## Polar metabolites in red-eye pupae versus prepupae of Megachile rotundata

Overwintering prepupae of the alfalfa leafcutting bee were warmed to 29 °C to restart development and were collected at the red-eye pupal stage, when the compound eyes have become pigmented. They were compared with prepupae sampled before warming. Whole bodies were extracted, and the polar phase was derivatized and measured by gas chromatography–mass spectrometry, with identifications made tentatively from a spectral library.

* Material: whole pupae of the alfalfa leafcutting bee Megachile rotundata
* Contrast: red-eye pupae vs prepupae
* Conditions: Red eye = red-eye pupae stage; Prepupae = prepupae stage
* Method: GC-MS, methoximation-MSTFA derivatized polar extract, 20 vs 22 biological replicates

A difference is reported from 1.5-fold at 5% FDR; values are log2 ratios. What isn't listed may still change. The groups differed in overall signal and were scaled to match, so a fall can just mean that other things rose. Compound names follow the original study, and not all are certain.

Of 198 compounds compared, 24 were higher and 6 lower in “Red eye” than in “Prepupae”.

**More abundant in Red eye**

| name | log2 fold change | same direction in |
| --- | --- | --- |
| 1-Methylgalactose | +3.7 | 20/20 |
| Galactinol | +3.5 | 20/20 |
| UDP | +2.6 | 20/20 |
| Deoxyinosine | +2.3 | 20/20 |
| Guanosine | +2.0 | 20/20 |
| Sucrose | +1.9 | 19/20 |
| Melibiose | +1.8 | 20/20 |
| N-Acetylserotonin | +1.8 | 20/20 |
| Inositol | +1.7 | 20/20 |
| Isomaltose | +1.4 | 18/20 |
| beta-Alanine | +1.3 | 20/20 |
| Glucosaminic acid | +1.2 | 17/20 |
| Gly-Gly | +1.1 | 20/20 |
| Hexose 6-phosphate | +1.0 | 20/20 |
| Fructose 6-phosphate | +0.9 | 20/20 |
| Cadaverine | +0.9 | 20/20 |
| Glucuronic acid | +0.9 | 19/20 |
| Serotonin | +0.9 | 18/20 |
| 1-Methylhistidine | +0.9 | 20/20 |
| Thymine | +0.8 | 20/20 |
| Isohexonic acid | +0.7 | 16/20 |
| 2-Aminobutyric acid | +0.7 | 19/20 |
| Gluconolactone | +0.6 | 20/20 |
| Hypoxanthine | +0.6 | 15/20 |

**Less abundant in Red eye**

| compound | log2 fold change | same direction in |
| --- | --- | --- |
| 3'-AMP | -1.4 | 17/20 |
| Hydroxyproline | -1.4 | 20/20 |
| Isocitric acid or Citric acid | -1.3 | 20/20 |
| Melezitose | -1.2 | 17/20 |
| 5-Aminolevulinic acid | -1.1 | 17/20 |
| Methionine | -1.0 | 20/20 |

Red-eye pupae have more of several sugars and sugar derivatives, such as galactinol, sucrose, melibiose, inositol and hexose phosphates, and more of the nucleotide-related compounds UDP, deoxyinosine and guanosine. Lower levels include 3'-AMP, hydroxyproline and citrate or isocitrate, which this method does not tell apart.